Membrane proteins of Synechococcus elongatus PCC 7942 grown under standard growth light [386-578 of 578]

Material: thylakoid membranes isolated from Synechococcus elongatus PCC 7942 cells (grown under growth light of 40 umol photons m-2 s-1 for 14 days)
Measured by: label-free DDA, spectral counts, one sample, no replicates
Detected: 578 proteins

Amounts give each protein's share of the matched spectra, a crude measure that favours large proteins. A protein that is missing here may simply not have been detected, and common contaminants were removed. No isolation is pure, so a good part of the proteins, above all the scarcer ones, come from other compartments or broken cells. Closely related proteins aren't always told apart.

386. kaiB (Circadian clock oscillator protein KaiB)  730 ppm
387. argG (Argininosuccinate synthase)  730 ppm
388. Synpcc7942_0056 (Perosamine synthetase)  730 ppm
389. Synpcc7942_0090 (Transcriptional regulator, GntR family)  730 ppm
390. Synpcc7942_0126 (Enoyl-[acyl-carrier-protein] reductase)  730 ppm
391. Synpcc7942_0148 (Gluconokinase)  730 ppm
392. Synpcc7942_0154 (Plastid lipid-associated protein/fibrillin conserved domain-containing protein)  730 ppm
393. Synpcc7942_0166 (Asparaginase)  730 ppm
394. Synpcc7942_2424 (Glycerophosphoryl diester phosphodiesterase membrane domain-containing protein)  730 ppm
395. Synpcc7942_2442 (Phosphate transport system permease protein PstA)  730 ppm
396. Synpcc7942_0235 (Cyclic nucleotide-binding domain (cNMP-BD) protein)  730 ppm
397. carA (Carbamoyl phosphate synthase small chain)  730 ppm
398. Synpcc7942_2086 (Cytochrome b6-f complex subunit PetP)  730 ppm
399. dacA (Diadenylate cyclase)  730 ppm
400. NaH1 (Na+/H+ antiporter)  730 ppm
401. purF (Amidophosphoribosyltransferase)  730 ppm
402. Synpcc7942_1957 (Cyclic nucleotide-binding domain (cNMP-BD) protein)  730 ppm
403. accC (Biotin carboxylase)  730 ppm
404. Synpcc7942_0006 (DUF948 domain-containing protein)  730 ppm
405. tatA (Sec-independent protein translocase protein TatA)  730 ppm
406. Synpcc7942_0325 (Phycobilisome 7.8 kDa linker polypeptide, allophycocyanin-associated, core)  730 ppm
407. Synpcc7942_0465 (DUF4079 domain-containing protein)  730 ppm
408. Synpcc7942_0558 (Molecular chaperone DnaJ)  730 ppm
409. Synpcc7942_0820 (Lipoprotein)  730 ppm
410. raf1 (RuBisCO accumulation factor 1)  730 ppm
411. Synpcc7942_0940 (Transcriptional regulator, XRE family)  730 ppm
412. Synpcc7942_0956 (CobW C-terminal domain-containing protein)  730 ppm
413. Synpcc7942_1651 (N-acetylmannosaminyltransferase)  730 ppm
414. Synpcc7942_1661 (Uncharacterized protein)  730 ppm
415. Synpcc7942_1781 (Uncharacterized protein)  730 ppm
416. Synpcc7942_1786 (Ycf51-like protein)  730 ppm
417. Synpcc7942_1789 (Heat shock protein DnaJ-like)  730 ppm
418. Synpcc7942_1977 (Proton-translocating NADH-quinone oxidoreductase, chain L)  730 ppm
419. Synpcc7942_2038 (Transcriptional regulator, XRE family with cupin sensor domain)  730 ppm
420. Synpcc7942_0234 (AB hydrolase-1 domain-containing protein)  730 ppm
421. rpsF (Small ribosomal subunit protein bS6)  730 ppm
422. ispE (4-diphosphocytidyl-2-C-methyl-D-erythritol kinase)  730 ppm
423. Synpcc7942_2329 (Metal dependent phosphohydrolase)  730 ppm
424. Synpcc7942_1926 (Hfq-related domain-containing protein)  730 ppm
425. Synpcc7942_2121 (Anti-sigma factor antagonist)  730 ppm
426. Synpcc7942_2137 (magnesium chelatase)  730 ppm
427. Synpcc7942_2141 (Membrane protease subunit)  730 ppm
428. Synpcc7942_2150 (Penicillin V acylase. Cysteine peptidase. MEROPS family C59)  730 ppm
429. rpsI (Small ribosomal subunit protein uS9)  730 ppm
430. rplM (Large ribosomal subunit protein uL13)  730 ppm
431. rpsM (Small ribosomal subunit protein uS13)  730 ppm
432. rplX (Large ribosomal subunit protein uL24)  730 ppm
433. ndhN (NAD(P)H-quinone oxidoreductase subunit N)  730 ppm
434. Synpcc7942_2380 (Uncharacterized protein)  730 ppm
435. Synpcc7942_1860 (Two component transcriptional regulator, LuxR family)  730 ppm
436. Synpcc7942_2383 (Nucleotide binding protein, PINc)  730 ppm
437. Synpcc7942_2434 (Acetolactate synthase small subunit)  730 ppm
438. Synpcc7942_2548 (3-isopropylmalate dehydratase small subunit)  730 ppm
439. Synpcc7942_2602 (Cytochrome c oxidase subunit 2)  730 ppm
440. ndk (Nucleoside diphosphate kinase)  730 ppm
441. pepA (Probable cytosol aminopeptidase)  730 ppm
442. Synpcc7942_0077 (Transcriptional regulator, XRE family)  730 ppm
443. Synpcc7942_1806 (thioredoxin-dependent peroxiredoxin)  730 ppm
444. dnaK1 (Chaperone protein dnaK1)  730 ppm
445. Synpcc7942_0317 (Uncharacterized protein)  730 ppm
446. Synpcc7942_1925 (Probable peptidase)  730 ppm
447. proA (Gamma-glutamyl phosphate reductase)  730 ppm
448. rpsP (Small ribosomal subunit protein bS16)  730 ppm
449. Synpcc7942_0947 (ATPase)  730 ppm
450. Synpcc7942_0498 (Mannose-1-phosphate guanyltransferase)  730 ppm
451. upp (Uracil phosphoribosyltransferase)  730 ppm
452. Synpcc7942_0383 (Glycerophosphoryl diester phosphodiesterase membrane domain-containing protein)  730 ppm
453. Synpcc7942_0538 (Transketolase)  730 ppm
454. glgC (Glucose-1-phosphate adenylyltransferase)  730 ppm
455. nrdR (Transcriptional repressor NrdR)  730 ppm
456. Synpcc7942_0780 (non-specific serine/threonine protein kinase)  730 ppm
457. Synpcc7942_0862 (Uncharacterized protein)  730 ppm
458. Synpcc7942_0873 (DUF4062 domain-containing protein)  730 ppm
459. Synpcc7942_0919 (YlqD protein)  730 ppm
460. Synpcc7942_0805 (Metallo-beta-lactamase domain-containing protein)  730 ppm
461. Synpcc7942_1014 (histidine kinase)  730 ppm
462. Synpcc7942_1081 (TrkA family potassium uptake protein)  730 ppm
463. Synpcc7942_1101 (PDZ/DHR/GLGF)  730 ppm
464. Synpcc7942_1110 (Response regulator receiver domain protein (CheY-like))  730 ppm
465. Synpcc7942_1129 (Uncharacterized protein)  730 ppm
466. Synpcc7942_1198 (Dihydrolipoyl dehydrogenase)  730 ppm
467. Synpcc7942_1265 (Trk system potassium uptake protein TrkA)  730 ppm
468. Synpcc7942_1302 (Universal stress protein)  730 ppm
469. Synpcc7942_1417 (SLH domain-containing protein)  730 ppm
470. psb28 (Photosystem II reaction center Psb28 protein)  730 ppm
471. secF (Protein-export membrane protein SecF)  540 ppm
472. Synpcc7942_0209 (Nucleoside triphosphate pyrophosphatase)  540 ppm
473. Synpcc7942_0183 (Uncharacterized protein)  540 ppm
474. Synpcc7942_0180 (DUF4435 domain-containing protein)  540 ppm
475. Synpcc7942_0046 (Methylase involved in ubiquinone/menaquinone biosynthesis-like)  540 ppm
476. gatB (Aspartyl/glutamyl-tRNA(Asn/Gln) amidotransferase subunit B)  540 ppm
477. Synpcc7942_0104 (Uncharacterized protein)  540 ppm
478. infC (Translation initiation factor IF-3)  540 ppm
479. purL (Phosphoribosylformylglycinamidine synthase subunit PurL)  540 ppm
480. Synpcc7942_0237 (Uncharacterized protein)  540 ppm
481. Synpcc7942_0220 (Probable cell division inhibitor MinD)  540 ppm
482. Synpcc7942_0623 (Thioredoxin reductase)  540 ppm
483. glmU (Bifunctional protein GlmU)  540 ppm
484. Synpcc7942_0301 (Single-stranded DNA-binding protein)  540 ppm
485. Synpcc7942_0346 (Purine nucleoside phosphorylase)  540 ppm
486. Synpcc7942_0362 (Uncharacterized protein)  540 ppm
487. Synpcc7942_0422 (Uncharacterized protein)  540 ppm
488. Synpcc7942_0448 (Zinc metalloprotease)  540 ppm
489. Synpcc7942_0487 (Signal peptidase I)  540 ppm
490. Synpcc7942_0517 (Exonuclease RecJ)  540 ppm
491. Synpcc7942_0518 (Permease)  540 ppm
492. Synpcc7942_0652 (Uncharacterized protein)  540 ppm
493. murA (UDP-N-acetylglucosamine 1-carboxyvinyltransferase)  540 ppm
494. SEA0044 (Uncharacterized protein)  540 ppm
495. sek0026 (Uncharacterized protein)  540 ppm
496. Synpcc7942_0135 (Methylase involved in ubiquinone/menaquinone biosynthesis-like)  540 ppm
497. ndhO (NAD(P)H-quinone oxidoreductase subunit O)  540 ppm
498. Synpcc7942_1610 (NAD(P) transhydrogenase subunit beta)  540 ppm
499. psbE (Cytochrome b559 subunit alpha)  540 ppm
500. psbL (Photosystem II reaction center protein L)  540 ppm
501. Synpcc7942_0089 (Carboxymethylenebutenolidase)  540 ppm
502. cpcT (Chromophore lyase CpcT/CpeT)  540 ppm
503. Synpcc7942_0169 (Glutamate-ammonia ligase, glutamine synthetase type III)  540 ppm
504. Synpcc7942_0523 (MAPEG family protein)  540 ppm
505. ycf4 (Photosystem I assembly protein Ycf4)  540 ppm
506. Synpcc7942_0864 (DNA recombination-mediator protein A)  540 ppm
507. Synpcc7942_1125 (CheA signal transduction histidine kinases, no good domain identification)  540 ppm
508. Synpcc7942_1345 (NADH-quinone oxidoreductase subunit J)  540 ppm
509. Synpcc7942_1600 (5',5'''-P-1,P-4-tetraphosphate phosphorylase II-like)  540 ppm
510. Synpcc7942_1616 (YdbS-like PH domain-containing protein)  540 ppm
511. gmk (Guanylate kinase)  540 ppm
512. surE (5'-nucleotidase SurE)  540 ppm
513. trpD (Anthranilate phosphoribosyltransferase)  540 ppm
514. rplP (Large ribosomal subunit protein uL16)  540 ppm
515. Synpcc7942_2397 (DUF3727 domain-containing protein)  540 ppm
516. rplU (Large ribosomal subunit protein bL21)  540 ppm
517. prk (Phosphoribulokinase)  540 ppm
518. cmpR (HTH-type transcriptional activator CmpR)  540 ppm
519. SEA0010 (Uncharacterized protein)  540 ppm
520. SED0012 (Uncharacterized protein SED0012)  540 ppm
521. devC (DevC)  540 ppm
522. SEF0033 (Uncharacterized protein SEF0033)  540 ppm
523. Synpcc7942_0770 (5'-nucleotidase)  540 ppm
524. Synpcc7942_1893 (ATPase)  540 ppm
525. Synpcc7942_0811 (Na+/H+ antiporter)  540 ppm
526. Synpcc7942_2456 (DUF4335 domain-containing protein)  540 ppm
527. Synpcc7942_2112 (Dethiobiotin synthase)  540 ppm
528. Synpcc7942_2119 (RNA methyltransferase TrmH, group 3)  540 ppm
529. Synpcc7942_2135 (Phosphate ABC transporter permease)  540 ppm
530. Synpcc7942_2144 (Nuclease (SNase-like))  540 ppm
531. Synpcc7942_2187 (Uncharacterized protein)  540 ppm
532. Synpcc7942_2241 (DUF4349 domain-containing protein)  540 ppm
533. Synpcc7942_2242 (histidine kinase)  540 ppm
534. Synpcc7942_2257 (DUF3252 domain-containing protein)  540 ppm
535. Synpcc7942_2358 (Nitrilase-like)  540 ppm
536. Synpcc7942_2417 (Transcriptional regulator, ABC transporter)  540 ppm
537. Synpcc7942_2455 (DUF3038 domain-containing protein)  540 ppm
538. rplI (Large ribosomal subunit protein bL9)  540 ppm
539. Synpcc7942_0821 (Periplasmic oligopeptide-binding)  540 ppm
540. thrS (Threonine--tRNA ligase)  540 ppm
541. Synpcc7942_B2642 (Zinc-binding oxidoreductase)  540 ppm
542. ccmK2 (Carboxysome shell protein CcmK2)  540 ppm
543. Synpcc7942_0270 (TPR repeat-containing protein Synpcc7942_0270)  540 ppm
544. cmpA (Bicarbonate-binding protein CmpA)  540 ppm
545. ntcA (Global nitrogen regulator)  540 ppm
546. sodB (Superoxide dismutase [Fe])  540 ppm
547. atpC (ATP synthase epsilon chain)  540 ppm
548. clpX (ATP-dependent Clp protease ATP-binding subunit ClpX)  540 ppm
549. mut3G (Probable small ribosomal subunit protein cS23)  540 ppm
550. Synpcc7942_0760 (Restriction endonuclease type IV Mrr domain-containing protein)  540 ppm
551. pheS (Phenylalanine--tRNA ligase alpha subunit)  540 ppm
552. proC (Pyrroline-5-carboxylate reductase)  540 ppm
553. Synpcc7942_2006 (Uncharacterized protein)  540 ppm
554. hisI (Histidine biosynthesis bifunctional protein HisIE)  540 ppm
555. Synpcc7942_0868 (ABC1 atypical kinase-like domain-containing protein)  540 ppm
556. Synpcc7942_0981 (Helicase HerA central domain-containing protein)  540 ppm
557. Synpcc7942_1087 (NAD-dependent epimerase/dehydratase domain-containing protein)  540 ppm
558. Synpcc7942_1114 (Ribosome biogenesis GTPase A)  540 ppm
559. Synpcc7942_1144 (LPS export ABC transporter periplasmic protein LptC)  540 ppm
560. Synpcc7942_1169 (Oligopeptide-binding protein of oligopeptide ABC transporter)  540 ppm
561. pyrR (Bifunctional protein PyrR)  540 ppm
562. argC (N-acetyl-gamma-glutamyl-phosphate reductase)  540 ppm
563. Synpcc7942_1434 (Uncharacterized protein)  540 ppm
564. lpxD (UDP-3-O-acylglucosamine N-acyltransferase)  540 ppm
565. murE (UDP-N-acetylmuramoyl-L-alanyl-D-glutamate--2,6-diaminopimelate ligase)  540 ppm
566. Synpcc7942_1503 (RNA-binding S4)  540 ppm
567. Synpcc7942_1529 (Polysaccharide pyruvyl transferase domain-containing protein)  540 ppm
568. Synpcc7942_1621 (Elongator protein 3/MiaB/NifB)  540 ppm
569. Synpcc7942_1676 (EcsC family protein)  540 ppm
570. Synpcc7942_1721 (PBS lyase HEAT-like repeat)  540 ppm
571. Synpcc7942_1729 (Potassium-transporting ATPase D chain)  540 ppm
572. Synpcc7942_1767 (Cytochrome oxidase d subunit I)  540 ppm
573. rpsU (Small ribosomal subunit protein bS21)  540 ppm
574. Synpcc7942_1775 (PhoH-like protein)  540 ppm
575. Synpcc7942_1778 (Protein kinase domain-containing protein)  540 ppm
576. Synpcc7942_1905 (Cyclic nucleotide-binding domain (cNMP-BD) protein)  540 ppm
577. Synpcc7942_1923 (Sigma-24 (FecI-like))  540 ppm
578. SEB0016 (Translation initiation factor IF-1)  540 ppm